# psd (Phosphatidylserine decarboxylase proenzyme), Escherichia coli [P0A8K1]

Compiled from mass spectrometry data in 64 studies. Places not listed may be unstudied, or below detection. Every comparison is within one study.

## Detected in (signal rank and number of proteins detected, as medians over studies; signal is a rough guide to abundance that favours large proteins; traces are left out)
  biofilm	no. 510 of 2100 (2 studies, 360 to 650)
  cultured cells (Escherichia coli with Escherichia virus T7)	no. 590 of 2700 (1 study)
  adhered cells	no. 430 of 1000 (1 study)
  cultured cells (Escherichia coli with Escherichia phage hildybeyeler)	no. 660 of 2400 (1 study)
  cultured cells (Escherichia coli with Piromyces finnis)	no. 640 of 1600 (1 study)
  cultured cells	no. 710 of 1800 (53 studies, middle half 570 to 860)
  cultured cells (Escherichia coli with Eggerthella lenta)	no. 670 of 1300 (1 study)

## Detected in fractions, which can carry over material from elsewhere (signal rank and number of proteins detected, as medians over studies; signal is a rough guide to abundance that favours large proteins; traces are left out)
  cultured cells, Tris/Triton X-100-soluble fraction	no. 110 of 820 (1 study)
  cultured cells, 40S particles	no. 130 of 1000 (1 study)
  cultured cells, membrane vesicles, gradient fraction 4	no. 190 of 2000 (1 study)
  cultured cells, membrane vesicles, gradient fraction 5	no. 230 of 2000 (1 study)
  cultured cells, 20S particles	no. 180 of 1100 (1 study)
  cultured cells, membrane vesicles, gradient fraction 3	no. 220 of 1600 (1 study)
  cultured cells, 50S ribosomal particles	no. 160 of 860 (1 study)
  cultured cells, insoluble fraction	no. 250 of 2000 (2 studies, 100 to 400)
  cultured cells, 30S ribosomal particles	no. 210 of 1000 (1 study)
  cultured cells, membranes	no. 270 of 1600 (2 studies, 170 to 380)
  cultured cells, membrane vesicles, gradient fraction 6	no. 320 of 2000 (1 study)
  cultured cells, soluble fraction	no. 470 of 2100 (1 study)
  cultured cells, membrane vesicles, gradient fraction 7	no. 470 of 2000 (1 study)
  cultured cells, membrane vesicles, gradient fraction 11	no. 470 of 1900 (1 study)

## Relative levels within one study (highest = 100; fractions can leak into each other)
  fractions of cultured cells: membrane vesicles, gradient fraction 4 100, membrane vesicles, gradient fraction 5 81, membrane vesicles, gradient fraction 3 79, membrane vesicles, gradient fraction 6 56, down to membrane vesicles 22
  fractions of cultured cells: Tris/Triton X-100-soluble fraction 100, Tris/SDS-soluble fraction 1

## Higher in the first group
  periplasmic hGH production (DsbA signal peptide) vs empty vector [Escherichia coli W3110 Δrha cells carrying a rhamnose-inducible expression vector, grown in LB]: 2.8x (n=3)
  periplasmic hGH production (Hbp signal peptide) vs empty vector [Escherichia coli W3110 Δrha cells carrying a rhamnose-inducible expression vector, grown in LB]: 2.1x (n=3)
  periplasmic hGH production (OmpA signal peptide) vs empty vector [Escherichia coli W3110 Δrha cells carrying a rhamnose-inducible expression vector, grown in LB]: 3x (n=3)
  periplasmic hGH production (PhoA signal peptide) vs empty vector [Escherichia coli W3110 Δrha cells carrying a rhamnose-inducible expression vector, grown in LB]: 2.5x (n=3)
  hfq deletion vs wild type [Escherichia coli K-12 MG1655 cells grown in Gutnick minimal medium and nitrogen-starved for 24 h]: 1.3x (n=3)

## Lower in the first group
  fur ryhB double deletion vs wild type, anaerobic growth [uropathogenic Escherichia coli CFT073 cells grown in MOPS glucose minimal medium]: 1.7x (n=3)
  90 min outgrowth vs stationary phase (0 min) [Escherichia coli K-12 cells growing in LB]: 2.3x (n=2)

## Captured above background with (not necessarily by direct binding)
  PL5 probe enrichment vs DMSO [probe-labelled proteins enriched from live Escherichia coli K12 ΔpdxJ cells]: quantified only in PL5 (n=3)

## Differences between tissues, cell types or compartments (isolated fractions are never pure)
  Tris/Triton X-100-soluble fraction vs Tris-soluble fraction [Escherichia coli K-12 MG1655 cells grown in LB to early stationary phase]: quantified only in Triton-soluble (n=3)